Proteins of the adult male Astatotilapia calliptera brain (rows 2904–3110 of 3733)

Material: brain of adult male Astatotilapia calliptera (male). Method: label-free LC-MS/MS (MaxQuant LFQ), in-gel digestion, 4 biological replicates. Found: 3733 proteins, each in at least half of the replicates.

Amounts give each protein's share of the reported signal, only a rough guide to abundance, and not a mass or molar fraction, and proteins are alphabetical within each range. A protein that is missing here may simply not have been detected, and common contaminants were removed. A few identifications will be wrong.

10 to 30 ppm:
* abi1a, abl interactor 1
* acbd3, acyl-CoA binding domain containi
* ADCY9, adenylate cyclase 9
* adpgk, ADP dependent glucokinase
* adprhl2, ADP-ribosylhydrolase like 2
* afmid, arylformamidase
* agap2, arf-GAP with GTPase, ANK repeat
* agk, acylglycerol kinase
* agps, alkylglycerone phosphate synth
* aldh3b1, aldehyde dehydrogenase family
* amdhd2, amidohydrolase domain containin
* aplp1, amyloid beta precursor like p
* apoa4a, apolipoprotein A-I-like
* APOH, beta-2-glycoprotein 1-like
* APOOL, apolipoprotein O like
* arfgef2, ADP ribosylation factor gua
* armc1, armadillo repeat containing 1
* atad1b, ATPase family AAA domain containin
* atcaya, caytaxin-like
* atxn2, ataxin 2
* atxn3, ataxin-3-like
* bcap29, B cell receptor associated p
* birc6, baculoviral IAP repeat containing
* brsk2b, serine/threonine-protein kinase
* C12orf4, chromosome 7 C12orf4 homolog
* camkvl, caM kinase-like vesicle-assoc
* capgb, macrophage-capping protein-like
* caprin1b, cell cycle associated prote
* casp3a, caspase-3-like
* cbx3a, chromobox protein homolog 3-li
* ccz1, CCZ1 homolog, vacuolar protein
* cdk14, cyclin-dependent kinase 14
* CEP170B, centrosomal protein of 170 k
* cetp, cholesteryl ester transfer protei
* chchd2, coiled-coil-helix-coiled-coil
* chm, rab proteins geranylgeranyltrans
* chmp1a, charged multivesicular body prot
* chmp7, charged multivesicular body p
* ckmt2a, creatine kinase S-type, mitoc
* clasp1a, cytoplasmic linker associate
* cnn3a, calponin 3
* col6a3, collagen, type VI, alpha 3
* CPNE9, copine-9-like
* csnk2a2a, casein kinase II subunit alph
* ctif, cap binding complex dependent t
* cul4b, cullin 4B
* cyb5b, cytochrome b5-like
* cyp20a1, cytochrome P450 20A1
* DAB2IP, DAB2 interacting protein
* dad1, defender against cell death 1
* dap, death associated protein
* dcaf8, DDB1 and CUL4 associated facto
* ddah2, N(G),N(G)-dimethylarginine dim
* decr2, 2,4-dienoyl-CoA reductase 2
* derl1, derlin 1
* diaph2, diaphanous related formin 2
* ecpas, Ecm29 proteasome adaptor and s
* eif3eb, eukaryotic translation initiati
* eif3jb, eukaryotic translation initia
* elp5, elongator acetyltransferase comp
* ENSACLP00000003098.1
* ENSACLP00000003941.1, vacuolar protein sorting-associated protein 26B-li
* ENSACLP00000005788.1, dehydrogenase/reductase SDR family member 11-lik
* ENSACLP00000008357.1, serine/arginine-rich splicing factor 1
* ENSACLP00000009158.1, serine/threonine-protein kinase BRSK2-like
* ENSACLP00000009271.1, ras-related protein Rab-14-like
* ENSACLP00000011496.1, uncharacterized LOC113024620
* ENSACLP00000015109.1
* ENSACLP00000017245.1
* ENSACLP00000019604.1, acetyl-coenzyme A synthetase 2-like, mitochondrial
* ENSACLP00000019851.1
* ENSACLP00000020865.1
* ENSACLP00000022077.1, complement factor properdin
* ENSACLP00000025286.1, CD81 antigen-like
* ENSACLP00000028659.1, mitochondrial ubiquitin ligase activator of nfkb
* ENSACLP00000029994.1, guanine nucleotide-binding protein G(I)/G(S)/G(O) s
* ENSACLP00000031003.1, cytohesin 2
* ENSACLP00000035368.1, von Willebrand factor A domain-containing prote
* ENSACLP00000037526.1
* epha4l, EPH receptor A4
* epn2, epsin 2
* exoc5, exocyst complex component 5
* exoc7, exocyst complex component 7
* f7i, coagulation factor VIIi
* fahd1, fumarylacetoacetate hydrolase d
* fbp2, fructose-1,6-bisphosphatase iso
* fdxr, ferredoxin reductase
* fech, ferrochelatase
* fgg, fibrinogen gamma chain
* fryb, furry homolog b (Drosophila)
* gabra6b, gamma-aminobutyric acid rec
* gapvd1, GTPase activating protein and
* gclc, glutamate-cysteine ligase catal
* gdpd1, glycerophosphodiester phospho
* gga1, ADP-ribosylation factor-binding pr
* ggps1, geranylgeranyl diphosphate synt
* gm2a, GM2 ganglioside activator
* gpx3, glutathione peroxidase 3
* grid2, glutamate receptor, ionotropi
* gusb, beta-glucuronidase-like
* hacl1, 2-hydroxyacyl-CoA lyase 1
* hdlbpb, vigilin-like
* hecw2a, E3 ubiquitin-protein ligase H
* ifih1, interferon induced with helica
* impdh2, inosine monophosphate dehydro
* INF2, inverted formin, FH2 and WH2 do
* irf2bp2a, interferon regulatory factor
* kctd12.1, potassium channel tetramer
* l3hypdh, trans-L-3-hydroxyproline dehyd
* lamtor1, late endosomal/lysosomal ada
* larp6a, La ribonucleoprotein 6, transl
* lingo1b, leucine-rich repeat and immuno
* llgl2, LLGL scribble cell polarity com
* lrfn5b, leucine-rich repeat and fibron
* lsm6, LSM6 homolog, U6 small nuclear R
* lsm7, LSM7 homolog, U6 small nuclear RNA
* lysmd2, LysM domain containing 2
* mcm3, minichromosome maintenance com
* meak7, MTOR associated protein, eak-7 ho
* mgrn1b, mahogunin ring finger 1
* mpp1, membrane palmitoylated protein
* mpp3a, membrane palmitoylated protein 3
* mtm1, myotubularin 1
* mvb12ba, multivesicular body subunit 12B
* mybpc2b, myosin-binding protein C, fas
* NAA15, N(alpha)-acetyltransferase 15, N
* nagk, N-acetylglucosamine kinase
* NCBP1, nuclear cap binding protein subun
* nck1b, NCK adaptor protein 1
* ncoa5, nuclear receptor coactivator 5
* nfu1, NFU1 iron-sulfur cluster scaff
* nrd1b, nardilysin convertase
* NTNG2, netrin G2
* osbpl2b, oxysterol-binding protein-re
* parga, poly(ADP-ribose) glycohydrolas
* parn, poly(A)-specific ribonuclease
* parp4, poly(ADP-ribose) polymerase fami
* pcdh10a, protocadherin-10-like
* pcdh1b, protocadherin 1b
* PDCL3, phosducin like 3
* pde6d, phosphodiesterase 6D
* pdlim5b, PDZ and LIM domain protein 5
* phka2, phosphorylase kinase regulatory
* pin4, peptidylprolyl cis/trans isomera
* pip4p1a, phosphatidylinositol-4,5-bisph
* pla2g6, phospholipase A2 group VI
* PLPP1, phospholipid phosphatase 1
* ppp2r5a, protein phosphatase 2 regula
* prkaa1, protein kinase AMP-activated c
* prpf40a, PRP40 pre-mRNA processing fa
* prss1, trypsin-3-like
* psma6l, proteasome subunit alpha type
* ptp4a2b, protein tyrosine phosphatase
* ptpro, protein tyrosine phosphatase
* RABGAP1L, RAB GTPase activating prote
* RELN, reelin
* rnf141, ring finger protein 141
* rpz6, rapunzel 6
* scg5, secretogranin V
* sec14l8, SEC14-like lipid binding 8
* serping1, plasma protease C1 inhibitor
* shisa4, shisa family member 4
* si:cabz01090165.1, leucine-rich repeat
* si:ch1073-416d2.3, protein Z-depende
* si:ch211-114c17.1, pre-mRNA-processin
* si:ch211-117c9.5, sodium- and chlorid
* si:ch73-389b16.2, KIAA1107 ortholog
* si:dkey-183j2.10, probable glutamate r
* si:dkey-222f8.3, poly(U)-specific endo
* si:dkey-224e22.2, beta-galactosidase-
* slc25a14, solute carrier family 25 me
* slc25a25b, calcium-binding mitochondrial
* slc30a9, solute carrier family 30 mem
* sltm, SAFB like transcription modulato
* smu1a, WD40 repeat-containing protein SM
* snap29, synaptosome associated protei
* snrpa, small nuclear ribonucleoprote
* snx27a, sorting nexin-27-like
* spaca4l, prostate stem cell antigen-l
* spata20, spermatogenesis associated 2
* SRGAP3, SLIT-ROBO Rho GTPase-activatin
* srsf7a, serine and arginine rich splici
* stk11, serine/threonine kinase 11
* stk24b, serine/threonine kinase 24
* TANC2, tetratricopeptide repeat, ankyrin
* tbl2, transducin beta like 2
* TMEM106B, transmembrane protein 106B
* tmem30aa, cell cycle control protein 5
* tmem53, transmembrane protein 53
* tnpo2, transportin-2-like
* tp53i11b, tumor protein p53 inducible
* tp53rk, TP53 regulating kinase
* tpk1, thiamin pyrophosphokinase 1
* TRAPPC9, trafficking protein particle
* tsc22d1, TSC22 domain family member 1
* txndc9, thioredoxin domain containing
* UBR1, ubiquitin protein ligase E3 com
* ugt1a1, UDP glucuronosyltransferase 1
* uhrf1bp1l, UHRF1 binding protein 1 li
* uqcc2, ubiquinol-cytochrome-c reductas
* vps16, VPS16 core subunit of CORVET a
* vps25, vacuolar protein sorting 25 homol
* vwa8, von Willebrand factor A domain co
* wdr26b, WD repeat domain 26b
* WDR77, WD repeat domain 77
* zgc:103586
* zgc:162780, putative methyltransferas